## Ig-like domain-containing protein (A0A3Q2L058), Equus caballus

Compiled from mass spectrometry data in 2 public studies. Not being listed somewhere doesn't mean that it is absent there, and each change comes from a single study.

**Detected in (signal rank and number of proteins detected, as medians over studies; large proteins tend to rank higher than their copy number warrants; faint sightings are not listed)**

* common digital extensor tendon | rank 730 of 3800 (1 study)
* superficial digital flexor tendon | rank 800 of 4600 (1 study)
* deep digital flexor tendon | rank 1100 of 3900 (1 study)
* left atrium | rank 1900 of 3100 (1 study)